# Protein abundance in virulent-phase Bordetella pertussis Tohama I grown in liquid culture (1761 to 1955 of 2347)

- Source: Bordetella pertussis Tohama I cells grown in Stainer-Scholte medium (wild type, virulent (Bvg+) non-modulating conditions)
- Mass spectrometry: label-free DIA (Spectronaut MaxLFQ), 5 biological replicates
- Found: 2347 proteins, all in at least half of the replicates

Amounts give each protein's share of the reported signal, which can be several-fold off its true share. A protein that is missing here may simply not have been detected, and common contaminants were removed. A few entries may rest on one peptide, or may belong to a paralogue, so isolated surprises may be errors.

- BP3802 Extracellular solute-binding protein | 56 ppm
- BP2692 ABC-transport protein, solute-binding component | 56 ppm
- BP3455 Taurine dioxygenase | 56 ppm
- BP0320 Putative pre-16S rRNA nuclease | 56 ppm
- BP1160 Lipoprotein | 56 ppm
- BP0724 Probable ABC transporter, permease protein | 56 ppm
- lspA Lipoprotein signal peptidase | 56 ppm
- pdxK Pyridoxine/pyridoxal/pyridoxamine kinase | 55 ppm
- murJ Probable lipid II flippase MurJ | 55 ppm
- BP2671 Exported protein | 55 ppm
- BP2913 Anti-sigma factor | 55 ppm
- BP2520 LysR-family regulatory protein | 55 ppm
- BP3319 IclR-family transcriptional regulator | 55 ppm
- BP2942 LysR-family transcriptional regulator | 55 ppm
- BP0360 Probable aldehyde dehydrogenase | 55 ppm
- BP2712 Exported protein | 55 ppm
- bplG Probable sugar transferase | 55 ppm
- BP0590 Oxidoreductase, large chain | 54 ppm
- BP0032 Probable transporter | 54 ppm
- BP2914 RNA polymerase sigma factor | 54 ppm
- fkpB Peptidyl-prolyl cis-trans isomerase | 54 ppm
- BP2949 Isochorismatase-like domain-containing protein | 54 ppm
- BP2736 Nitrogen regulatory protein P-II | 54 ppm
- hyuA Hydantoin utilization protein A | 54 ppm
- bfrE Probable TonB-dependent receptor for iron transport | 54 ppm
- BP3096 Hydrolase | 53 ppm
- kdtA 3-deoxy-D-manno-octulosonic acid transferase | 53 ppm
- BP3051 Membrane protein | 53 ppm
- tsaD tRNA N6-adenosine threonylcarbamoyltransferase | 53 ppm
- nadX2 L-aspartate dehydrogenase 2 | 53 ppm
- BP2007 ECF-family RNA polymerase sigma factor | 53 ppm
- BP2886 Lipoprotein | 53 ppm
- cheY Chemotaxis protein CheY | 53 ppm
- BP0453 Low-specificity D-threonine aldolase | 53 ppm
- bplE Probable glycosyl transferase | 52 ppm
- vrg-6 Virulence protein | 52 ppm
- BP3497 Uncharacterized protein | 52 ppm
- BP0072 Transposase | 52 ppm
- BP1231 Membrane protein | 52 ppm
- BP1747 DUF937 domain-containing protein | 52 ppm
- BP2172 Cbb3-type cytochrome c oxidase subunit | 51 ppm
- BP1757A Exported protein | 51 ppm
- BP0183 Exported protein | 51 ppm
- BP0913 Exported protein | 51 ppm
- ltaE Low-specificity L-threonine aldolase | 51 ppm
- BP1225 Ecf-type RNA polymerase sigma factor | 50 ppm
- BP0642 CoA transferase | 50 ppm
- BP2222 Uncharacterized protein | 50 ppm
- ilvB Acetolactate synthase large subunit | 50 ppm
- BP3565 ABC transporter ATP-binding protein | 50 ppm
- aroK Shikimate kinase | 50 ppm
- BP2648 FAD-dependent oxidoreductase 2 FAD-binding domain-containing protein | 50 ppm
- sdhC Succinate dehydrogenase cytochrome b556 subunit | 50 ppm
- BP0737 Inner membrane sensor for iron transport | 49 ppm
- hmgA Homogentisate 1,2-dioxygenase | 49 ppm
- BP1051 Probable D-alanyl-D-alanine carboxypeptidase | 49 ppm
- bscU Type III secretion protein | 49 ppm
- bscP Uncharacterized protein | 49 ppm
- BP3866 histidine kinase | 49 ppm
- BP0153 Probable dioxygenase | 49 ppm
- BP0397 ChbG/HpnK family deacetylase | 49 ppm
- BP2853 Probable short chain dehydrogenase | 49 ppm
- BP2448 Uncharacterized protein | 49 ppm
- lipB Octanoyltransferase | 49 ppm
- BP2271 Regulatory lipoprotein | 48 ppm
- BP1505 Ornithine cyclodeaminase | 48 ppm
- brfB Ferric siderophore receptor | 48 ppm
- BP2038 Hydroxlacyl-CoA dehydrogenase | 48 ppm
- BP3457 LysR family regulatory protein | 48 ppm
- BP2875 Amidase | 48 ppm
- BP0998 Ribosomal RNA small subunit methyltransferase E | 48 ppm
- BP2664 MarR-family transcriptional regulator | 48 ppm
- BP0352 Uncharacterized protein | 48 ppm
- ecnB Entericidin B-like bacteriolytic toxin | 48 ppm
- BP2560 Exported protein | 48 ppm
- BP3454 Lipoprotein | 48 ppm
- BP0550 Pyridoxamine 5'-phosphate oxidase N-terminal domain-containing protein | 48 ppm
- gatC Aspartyl/glutamyl-tRNA(Asn/Gln) amidotransferase subunit C | 47 ppm
- BP0028 Transcriptional regulator | 47 ppm
- BP2626 DUF2239 family protein | 47 ppm
- nuoH NADH-quinone oxidoreductase subunit H | 47 ppm
- BP1530 Transcriptional regulator | 47 ppm
- BP3064 Transcriptional regulator | 47 ppm
- tesA Acyl-CoA thioesterase I | 46 ppm
- BP0594 Probable ABC transporter, ATP-binding component | 46 ppm
- BP1709 Permease of ABC transporter | 46 ppm
- BP2857 LysR-family transcriptional regulator | 45 ppm
- brg1 LysR family transcriptional regulator | 45 ppm
- BP0168 Membrane protein | 45 ppm
- BP2111 Microcystinase C | 45 ppm
- BP1607 Probable LysR-family transcriptional regulator | 45 ppm
- BP3678 Exported protein | 45 ppm
- infA1 Translation initiation factor IF-1 1 | 45 ppm
- BP3358 Uncharacterized protein | 45 ppm
- BP0135 Probable LysR-family transcriptional regulator | 45 ppm
- BP0262 Probable ATP-binding component of ABC transporter | 45 ppm
- BP0816 Succinylglutamate desuccinylase/Aspartoacylase catalytic domain-containing protein | 44 ppm
- bioF Putative 8-amino-7-oxononanoate synthase | 44 ppm
- BP0395 Exported protein | 44 ppm
- BP0461 Exported protein | 44 ppm
- BP2741 TetR-family transcriptional regulator | 44 ppm
- BP0661 Acetyl-CoA synthetase | 44 ppm
- nnrE NAD(P)H-hydrate epimerase | 44 ppm
- BP1183 Amino acids ABC transporter, permease protein | 44 ppm
- BP3682 Dehydrogenase | 44 ppm
- BP0209 GntR-family transcriptional regulator | 43 ppm
- BP1242 Probable LysR-family transcriptional regulator | 43 ppm
- BP3696 Exported protein | 43 ppm
- BP0151 Carboxyltransferase domain-containing protein | 43 ppm
- BP1542 DJ-1/PfpI domain-containing protein | 43 ppm
- dinP DNA polymerase IV | 43 ppm
- BP3399 Zinc finger CHCC-type domain-containing protein | 43 ppm
- BP0672 Acetyl-CoA synthetase | 43 ppm
- glnP Glutamine transport system permease protein | 42 ppm
- BP1295 Uncharacterized protein | 42 ppm
- BP1129 LysR-family transcriptional regulator | 42 ppm
- BP2370 2-methylaconitate cis-trans isomerase PrpF | 42 ppm
- BP0782 Exported protein | 42 ppm
- BP1891 Exported protein | 42 ppm
- BP0908 Thioesterase domain-containing protein | 42 ppm
- BP0779 DUF2817 domain-containing protein | 42 ppm
- BP1195 Ferredoxin | 42 ppm
- BP3177 methylaspartate ammonia-lyase | 42 ppm
- pstC Phosphate transport system permease protein | 41 ppm
- rfbD dTDP-4-dehydrorhamnose reductase | 41 ppm
- modB Molybdate-binding periplasmic protein | 41 ppm
- BP2840 TetR-family transcriptional regulator | 41 ppm
- BP0591 Oxidoreductase, medium chain | 41 ppm
- gmhA Phosphoheptose isomerase | 41 ppm
- BP3506 nicotinamidase | 41 ppm
- BP3422 DNA helicase RecQ | 41 ppm
- modC Molybdenum import ATP-binding protein ModC | 41 ppm
- BP2138 Cyclolysin secretion/processing ATP-binding protein CyaB | 41 ppm
- BP2606 Exported protein | 40 ppm
- BP2870 Acid CoA ligase | 40 ppm
- BP1708 Exported protein | 40 ppm
- BP1182 Amino acids ABC transporter, permease protein | 40 ppm
- BP2946 ArsR-family transcriptional regulator | 40 ppm
- fhaC Filamentous hemagglutinin transporter protein FhaC | 40 ppm
- tdcB Threonine dehydratase catabolic | 40 ppm
- mltG Endolytic murein transglycosylase | 40 ppm
- BP2567 Uncharacterized protein | 40 ppm
- BP1744 GNAT family N-acetyltransferase | 40 ppm
- BP0487 Probable amidase | 40 ppm
- BP3255 LysR-family transcriptional regulator | 40 ppm
- BP2896 Hydrolase | 39 ppm
- BP0583 Probable ring hydroxylating beta subunit | 39 ppm
- BP2419 Probable LysR-family transcriptional regulator | 39 ppm
- BP2792 Serine/threonine protein kinase | 39 ppm
- BP2478 Membrane transport protein | 39 ppm
- mar UPF0056 inner membrane protein | 39 ppm
- mrcA Penicillin-binding protein 1A | 39 ppm
- BP1778 Probable LysR-family transcriptional regulator | 38 ppm
- BP0563 Probable LysR-family transcriptional regulator | 38 ppm
- BP3433 DUF934 domain-containing protein | 38 ppm
- BP1207 N-acyl-D-glutamate deacylase | 38 ppm
- BP2487 Uncharacterized protein | 38 ppm
- BP3327 Nucleotidyl transferase | 38 ppm
- BP1547 PD-(D/E)XK endonuclease-like domain-containing protein | 38 ppm
- BP1560 Cytochrome c domain-containing protein | 38 ppm
- BP0200 Exported protein | 38 ppm
- BP2602 Amine oxidase domain-containing protein | 38 ppm
- BP3180 Membrane protein | 38 ppm
- BP0674 Probable transcriptional regulator | 38 ppm
- dgkA Diacylglycerol kinase | 38 ppm
- BP2220 Conserved inner membrane protein | 38 ppm
- BP2167 Integral membrane protein | 38 ppm
- BP0726 Probable ABC transporter, periplasmic binding protein | 37 ppm
- bsp22 Secreted protein | 37 ppm
- BP0066 Oxidoreductase | 37 ppm
- BP0542 Exported protein | 37 ppm
- BP0226 Cyclase | 37 ppm
- BP0419 LysR-family transcriptional regulator | 37 ppm
- BP2632 GTP-binding protein | 37 ppm
- BP2513 Exported protein | 37 ppm
- BP1736 Osmotically-inducible protein Y | 37 ppm
- BP3178 Exported protein | 36 ppm
- BP0872 ABC transporter, ATP-binding protein | 36 ppm
- BP2146 AB hydrolase-1 domain-containing protein | 36 ppm
- BP1567 JmjC domain-containing protein | 36 ppm
- BP2980 Lipoprotein | 36 ppm
- BP2163 Alpha/beta hydrolase | 36 ppm
- BP2428 LysR-family transcriptional regulator | 36 ppm
- BP2820 Alcohol dehydrogenase | 36 ppm
- BP3163 Microcystinase C | 36 ppm
- BP2319 Transcriptional regulator | 36 ppm
- BP0585 Ferredoxin reductase | 35 ppm
- ampG Integral membrane signal transducer protein | 35 ppm
- BP1674 Probable LysR-family transcriptional regulator | 35 ppm
- BP2046 MarR-family transcriptional regulator | 35 ppm
- BP1347 Reductase | 35 ppm
- rep ATP-dependent DNA helicase Rep | 35 ppm
- BP0814 Probable LysR-family transcriptional regulator | 35 ppm
- BP0053 Aspartate/glutamate racemase | 35 ppm
- BP2152 LysR-family transcriptional regulator | 35 ppm